## Malate dehydrogenase [NADP], chloroplastic (At5g58330), Arabidopsis thaliana

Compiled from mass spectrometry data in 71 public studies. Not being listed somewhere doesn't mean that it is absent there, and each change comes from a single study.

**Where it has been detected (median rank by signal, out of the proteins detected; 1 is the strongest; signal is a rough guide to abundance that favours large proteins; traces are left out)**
* whole plant  rank 370 of 4500 (4 studies, 330 to 490)
* seedling  rank 350 of 3900 (20 studies, middle half 270 to 630)
* shoot  rank 360 of 4100 (6 studies, 81 to 870)
* leaf  rank 270 of 2100 (17 studies, middle half 190 to 320)
* leaf epidermis  rank 410 of 3700 (1 study)
* rosette  rank 380 of 2500 (5 studies, 180 to 550)
* seedling (Arabidopsis thaliana with Actinacidiphila cocklensis)  rank 380 of 2400 (1 study)
* cell suspension culture  rank 550 of 4800 (1 study)
* seedling (Arabidopsis thaliana with Actinacidiphila bryophytorum)  rank 420 of 2400 (1 study)
* leaf epidermis (Arabidopsis thaliana with Fusarium graminearum)  rank 530 of 3600 (1 study)
* cultured cells  rank 610 of 3100 (2 studies, 540 to 690)
* seed  rank 1100 of 4600 (2 studies, 970 to 1300)
* leaf trichomes  rank 630 of 940 (1 study)
* dry seed  rank 1500 of 2800 (1 study)
* root  rank 3100 of 4800 (5 studies, 1800 to 3600)

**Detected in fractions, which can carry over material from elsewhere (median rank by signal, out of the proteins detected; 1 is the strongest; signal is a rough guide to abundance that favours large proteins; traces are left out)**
* leaf, ammonium sulfate fraction  rank 110 of 1300 (1 study)
* leaf, chloroplasts  rank 190 of 1400 (1 study)
* cell suspension culture, soluble fraction  rank 420 of 6000 (1 study)
* leaf apoplast, apoplastic fluid  rank 240 of 1800 (1 study)
* leaf apoplast, apoplastic fluid (Arabidopsis thaliana with Albugo laibachii)  rank 300 of 2000 (1 study)
* leaf, apoplastic fluid  rank 240 of 1300 (1 study)
* chloroplasts  rank 420 of 3700 (1 study)
* cotyledon, soluble fraction  rank 310 of 1800 (1 study)
* leaf, thylakoid membranes  rank 390 of 2000 (1 study)
* leaf apoplast, apoplastic fluid (Arabidopsis thaliana with Albugo candida)  rank 420 of 2000 (1 study)
* leaf, cell wall  rank 580 of 2300 (1 study)
* leaf, membranes  rank 740 of 2600 (1 study)
* shoot, thylakoids  rank 760 of 2600 (1 study)
* seed, monosomes  rank 1500 of 6300 (1 study)

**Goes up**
* 72 h vs 48 h after imbibition [seeds of Arabidopsis thaliana Col-0]: 1.6x (n=3)
* 24 h white light vs 0 h (etiolated) [whole seedlings of Arabidopsis thaliana Col-0 grown 3 days in the dark]: 3.7x (n=3)
* 48 h white light vs 0 h (etiolated) [whole seedlings of Arabidopsis thaliana Col-0 grown 3 days in the dark]: 4.9x (n=3)
* 72 h white light vs 0 h (etiolated) [whole seedlings of Arabidopsis thaliana Col-0 grown 3 days in the dark]: 6.3x (n=3)
* 96 h white light vs 0 h (etiolated) [whole seedlings of Arabidopsis thaliana Col-0 grown 3 days in the dark]: 6.3x (n=3)
* light-grown vs dark-grown [Arabidopsis thaliana cell suspension cultures]: 2.4x (n=4)

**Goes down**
* bpg2 mutant with heterozygous uS10c deletion vs wild type [3-day-old Arabidopsis thaliana seedlings]: 1.6x (n=3)
* lincomycin vs untreated, in Col-0 [6-day-old Arabidopsis thaliana Col-0 seedlings]: 3.5x (n=3)
* lincomycin vs untreated, in gun1-102 mutant [6-day-old Arabidopsis thaliana gun1-102 mutant seedlings]: 2.8x (n=3)
* nitrogen starvation vs control with nitrogen [Arabidopsis thaliana Col-0 plants]: 1.7x (n=4)
* nitrogen starvation vs control with nitrogen, in atg5 knockout [Arabidopsis thaliana plants]: 2.3x (n=4)
* nitrogen starvation vs control with nitrogen, in atg7 knockout [Arabidopsis thaliana plants]: 2.2x (n=4)
* nitrogen starvation vs control with nitrogen, in atg8 nine-gene mutant [Arabidopsis thaliana plants]: 2.1x (n=4)

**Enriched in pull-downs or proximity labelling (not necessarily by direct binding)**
* K48-linked tetraubiquitin pull-down vs monoubiquitin [pull-downs from leaves of four-week-old Arabidopsis thaliana plants 24 h after spraying with 0.5 mM salicylic acid]: 2.3x (n=3)
* SWP73B-YFP pull-down vs YFP-only control [anti-GFP pull-downs from three-week-old Arabidopsis thaliana plants]: 2.6x (n=6)
* RGA-TurboID pull-down vs GFP-TurboID control [streptavidin pull-downs from Arabidopsis thaliana seedlings expressing RGA-TurboID vs streptavidin pull-downs from Arabidopsis thaliana seedlings expressing GFP-TurboID]: 2.7x (n=3)